Uba7, Ubiquitin-like modifier-activating enzyme 7, Mus musculus

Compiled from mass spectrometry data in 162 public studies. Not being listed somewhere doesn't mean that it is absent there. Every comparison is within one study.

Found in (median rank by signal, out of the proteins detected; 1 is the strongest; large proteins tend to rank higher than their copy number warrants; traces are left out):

liver endothelial cells; #500 of 4100 (1 study)
reticulocytes; #480 of 2000 (1 study)
liver sinusoidal endothelial cells; #980 of 6500 (1 study)
AML cells; #1000 of 5600 (1 study)
dendritic cells; #330 of 560 (1 study)
B cells; #1300 of 6000 (3 studies, 1300 to 1600)
T cells; #1300 of 6100 (3 studies, 1200 to 3500)
spleen T cells; #980 of 3300 (1 study)
preosteoclasts; #1300 of 5600 (1 study)
bone marrow neutrophils; #1100 of 3800 (2 studies, 1000 to 1100)
naive CD8+ T cells; #1200 of 4700 (2 studies, 1000 to 1500)
marginal zone B cells; #1300 of 4900 (1 study)
splenic marginal zone B cells; #1300 of 4900 (1 study)
spleen B cells; #1500 of 5900 (2 studies, 1300 to 1600)
CD4+ T cells; #1600 of 7100 (6 studies, 780 to 3400)
spinal cord macrophages; #1800 of 8400 (1 study)
bone marrow-derived macrophages; #1500 of 6100 (5 studies, 830 to 2400)
ileum; #1500 of 6100 (1 study)
glomeruli; #2000 of 9700 (1 study)
activated B cells; #1900 of 7800 (2 studies, 1300 to 2400)
blood basophils; #1300 of 3700 (1 study)
small intestine; #1700 of 6000 (2 studies, 1200 to 2200)
CD8+ T cells; #1800 of 6800 (6 studies, 1200 to 3600)
Paneth cells; #1500 of 4600 (1 study)
kidney glomerulus; #2100 of 8800 (1 study)
thymus; #2100 of 8000 (1 study)
Hoxb8-derived macrophages; #1700 of 5100 (2 studies, 1300 to 2100)
lung neutrophils; #1500 of 4000 (2 studies, 960 to 2000)
Paneth cells (Mus musculus with Salmonella enterica); #1600 of 4600 (1 study)
cultured microglia; #2000 of 7000 (1 study)
spleen; #2100 of 7500 (5 studies, 1100 to 3300)
blood myeloid cells; #1900 of 6000 (1 study)
peritoneal macrophages; #2000 of 6800 (1 study)
distal colon; #1900 of 6000 (1 study)
bone marrow; #1700 of 4400 (4 studies, 1400 to 3100)
proximal colon; #1900 of 5900 (1 study)
glomerular endothelial cells; #1600 of 4000 (1 study)
small intestine epithelium; #1800 of 4900 (1 study)
quadriceps muscle; #1600 of 4000 (1 study)
preMegE bone marrow progenitors; #1700 of 4200 (1 study)
mesangial cells; #1600 of 3500 (1 study)
microglia; #2200 of 6300 (5 studies, 1600 to 2400)
immortalized bone marrow-derived macrophages; #1900 of 4800 (2 studies, 1400 to 2500)
adipose tissue; #2300 of 6500 (1 study)
bone marrow inflammatory monocytes; #2300 of 6700 (1 study)
cerebrospinal fluid; #1500 of 2800 (1 study)
synovial fluid cells; #1600 of 3100 (1 study)
skin fibroblasts; #2200 of 5400 (1 study)
left atrium; #2200 of 5500 (1 study)
colon; #2600 of 7500 (3 studies, 2600 to 2800)
right atrium; #2300 of 5500 (1 study)
naive CD4+ T cells; #1700 of 3100 (1 study)
lung; #2500 of 6300 (11 studies, middle half 1600 to 3200)
lineage-negative bone marrow cells; #2000 of 4000 (1 study)
lymph node T cells; #2700 of 7000 (1 study)
induced regulatory T cells; #2000 of 3800 (1 study)
cardiomyocytes; #2400 of 5500 (1 study)
blood progenitor cells; #2900 of 8300 (1 study)
heart; #2500 of 5700 (8 studies, middle half 2100 to 3200)
intestine; #2900 of 7600 (3 studies, 1600 to 5300)
brown adipose tissue; #2700 of 6600 (2 studies, 1800 to 3600)
right ventricle; #2400 of 5100 (1 study)
large intestine; #2900 of 7300 (1 study)
mast cells; #2700 of 6600 (1 study)
T-cell blasts; #2200 of 4100 (1 study)
heart left ventricle; #2500 of 5100 (2 studies, 1900 to 3000)
left ventricle; #2400 of 4900 (1 study)
gonadal adipose tissue; #2900 of 6400 (1 study)
subcutaneous white adipose tissue; #2800 of 6100 (1 study)
subcutaneous adipose tissue; #3400 of 8700 (1 study)
cytotoxic T cells; #2900 of 6600 (5 studies, 2200 to 3700)
liver; #2800 of 5700 (30 studies, middle half 2500 to 3100)
preCFU-E bone marrow progenitors; #2500 of 4400 (1 study)
visceral adipose tissue; #3500 of 8700 (1 study)
bEnd.3 cells; #2800 of 5600 (1 study)
gonadal white adipocytes; #3300 of 7600 (1 study)
Th2 cells; #3400 of 7200 (2 studies, 2900 to 3800)
Ba/F3 cells; #3000 of 5700 (1 study)
peritoneal mast cells; #2700 of 4700 (1 study)
splenic red pulp macrophages; #3200 of 6400 (1 study)
brain endothelial cells; #3300 of 6400 (2 studies, 3000 to 3600)
Hoxb8-derived neutrophils; #2600 of 3900 (1 study)
forearm bone; #3400 of 6400 (1 study)
thoracic aorta; #3800 of 7900 (1 study)
kidney; #3900 of 7900 (3 studies, 3500 to 5500)
femur; #3500 of 6200 (1 study)
peritoneal exudate cells; #3100 of 4700 (1 study)
forebrain; #4000 of 7600 (1 study)
Th17 cells; #3500 of 6000 (1 study)
pelvis; #3600 of 6100 (1 study)
aorta; #3200 of 4800 (1 study)
calvaria; #3100 of 4600 (1 study)
stomach; #4100 of 7400 (2 studies, 3700 to 4600)
astrocytes; #3800 of 6200 (1 study)
ovary; #4400 of 7900 (1 study)
hematopoietic progenitor cells; #4100 of 6600 (1 study)
hepatocytes; #4400 of 7700 (2 studies, 4200 to 4500)
podocytes; #4400 of 7400 (1 study)
IMG microglial cells; #4500 of 7700 (2 studies, 4300 to 4800)
hippocampus; #4400 of 6800 (1 study)
intestinal epithelial cells; #4800 of 7300 (1 study)
BV-2 cells; #5500 of 8100 (1 study)

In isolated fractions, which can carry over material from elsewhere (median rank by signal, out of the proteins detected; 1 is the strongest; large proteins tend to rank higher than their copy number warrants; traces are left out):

bone marrow neutrophils, neutrophil extracellular traps; #880 of 4600 (1 study)
heart left ventricle, soluble fraction; #1300 of 5500 (1 study)
bone marrow neutrophils, neutrophil extracellular traps (Mus musculus with SFTS virus); #1200 of 4200 (1 study)
bone marrow, cytoplasm; #1700 of 7300 (1 study)
bone marrow, membranes; #2000 of 8500 (1 study)
lung, nuclear extract; #2000 of 7400 (1 study)
liver, cytoplasm; #1900 of 6600 (1 study)

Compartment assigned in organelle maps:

cytoplasm; liver

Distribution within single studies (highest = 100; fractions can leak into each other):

glomerular endothelial cells 100, mesangial cells 98
cultured microglia 100, microglia 76, BV-2 cells 7
spleen 100, small intestine 90, bone marrow 76, lung 52, down to brain 12

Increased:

rapamycin vs no rapamycin, both with anti-IgM + anti-CD40 + IL-4 — primary B cells from mouse lymph nodes, activated in culture — 1.7× (n=3)
MYCi361 vs untreated, both activated — primary B cells from mouse lymph nodes — 1.8× (n=3)
LPS (10 ng/ml, 24 h) vs untreated — bone marrow-derived macrophages differentiated in vitro with M-CSF from C57BL/6J mice — 1.7× (n=4)
high-fat diet vs normal chow diet — interscapular brown adipose tissue of mice — 1.3× (n=4)
treated vs untreated — distal colon of mice — 1.6× (n=8)
day 4 neutrophils vs day 0 progenitors, control cells — neutrophils differentiated from mouse Hoxb8 cells for 4 days vs mouse Hoxb8 cell-derived progenitors, before differentiation — 4.4× (n=3)
LPS (24 h) vs untreated, in wild type cells — immortalized adult-derived mouse microglial (IMG) cells — 2.3× (n=3)
LPS (24 h) vs untreated, in Kdm5b knockout cells — immortalized adult-derived mouse microglial (IMG) cells — 1.8× (n=3)
Pam3CSK4 priming then transfected Kdo2-lipid A vs untreated — immortalized bone-marrow-derived macrophages from mice — 2× (n=3)
4 weeks vs 1 week of age — kidney of C57BL/6J mice — 1.8× (n=10)
arachidonic acid-rich ARASCO oil diet vs standard HFFC diet, in Faah S268D knock-in mice — liver of adult mice fed a high-fat, high-fructose, high-cholesterol (HFFC) diet — 1.5× (n=7)
hepatocyte-specific Atg7 knockout vs control — cytoplasmic fraction of livers from 3-month-old C57BL/6 mice — 3.5×
LPS (100 ng/ml, 24 h) vs untrained — macrophages differentiated in culture from mouse Hoxb8 progenitors with M-CSF — 2.7× (n=4)
poly(I:C) (10 µg/ml, 24 h) vs untrained — macrophages differentiated in culture from mouse Hoxb8 progenitors with M-CSF — 2.8× (n=4)
cerulein-induced acute pancreatitis vs sham — pancreas of mice — 1.8× (n=6)
treated vs untreated — proximal colon of mice — 1.5× (n=8)
LPS vs untreated, in ROSA control knockout cells — RAW264.7-Dox-Cas9 mouse macrophage cells with Cas9 induced by doxycycline — 3.1× (n=3)
high-fat diet, L-NAME and chronic hypoxia vs standard chow diet — right ventricle of adult mice — 1.6× (n=4)
4 weeks vs 1 week of age — spleen of C57BL/6J mice — 1.7× (n=10)

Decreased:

LPS + IL-4 stimulation vs naive — primary B cells from mouse lymph nodes, activated in culture — 1.9× (n=3)
activated vs naive — primary B cells from mouse lymph nodes — 4.5× (n=3)
LPS and IL-4 (24 h) vs naive — CD19+ B cells sorted from lymph nodes of adult C57BL/6 mice — 1.5× (n=3)
TLR9 ligand added vs none, in wild-type B cells stimulated with anti-IgM and anti-CD40 — splenic CD23+ B cells from mice, purified and stimulated in vitro — 1.3× (n=4)
anti-CD40 + IL-4 (40 h) vs naive — B cells purified from lymph nodes of adult C57BL/6 mice — 1.7× (n=3)
anti-IgM (40 h) vs naive — B cells purified from lymph nodes of adult C57BL/6 mice — 2.9× (n=3)
anti-IgM + anti-CD40 (40 h) vs naive — B cells purified from lymph nodes of adult C57BL/6 mice — 3.1× (n=3)
anti-IgM + anti-CD40 + IL-4 (40 h) vs naive — B cells purified from lymph nodes of adult C57BL/6 mice — 3.8× (n=3)
anti-IgM + IL-4 (40 h) vs naive — B cells purified from lymph nodes of adult C57BL/6 mice — 4× (n=3)
CD3/CD28 activation for 24 h vs non-stimulated, empty vector — primary CD4+ T cells from mice transduced with an empty vector — 1.8× (n=4)
CD3/CD28 activation for 48 h vs non-stimulated, empty vector — primary CD4+ T cells from mice transduced with an empty vector — 2.5× (n=4)
CD3/CD28 stimulation for 48 h vs not stimulated, Foxk1 knockout — CD8+ T cells from wild-type mice — 3.5× (n=4)
Kdm5b knockout pool vs wild type, both with LPS for 24 h — immortalized adult-derived mouse microglial (IMG) cells — 2× (n=3)
24 h activation with anti-CD3/CD28 vs resting, young mice — naive CD4+ T cells purified from spleens of mice — 2.5× (n=3)
Ube2h conditional knockout (Vav1-Cre) vs wild type — sorted blood reticulocytes of mice — 1.5× (n=3)
corneal abrasion (18 h) vs basal, in Pax6+/+ mice — tears of adult female mice — 1.5× (n=5)
corneal abrasion (18 h) vs basal, in Pax6+/- mutant mice — tears of adult female mice — 1.5× (n=5)

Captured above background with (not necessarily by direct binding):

hydroxylamine-treated vs no-hydroxylamine control, untreated cells — acyl-biotin exchange pull-downs from immortalized mouse bone marrow-derived macrophages — 2.9× (n=3)

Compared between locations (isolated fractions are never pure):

kidney vs liver, ZT4 — Mus musculus nuclear extract — 3.4× lower (n=3)
kidney vs liver, ZT7 — Mus musculus nuclear extract — 3.1× lower (n=3)
liver vs brain — Mus musculus — 1.4× higher (n=2)
lung vs liver, ZT7 — Mus musculus nuclear extract — 1.9× higher (n=3)
pDC vs cDC1 — Mus musculus — 1.9× higher (n=4)
podocytes vs endothelial cells — Mus musculus — quantified only in endothelial (n=5)
preCFU-E vs preMegE, both wild type — Mus musculus — 2.2× lower (n=3)
exosomes vs parental cell lysate — Mus musculus T-cell blasts — 1.9× higher (n=3)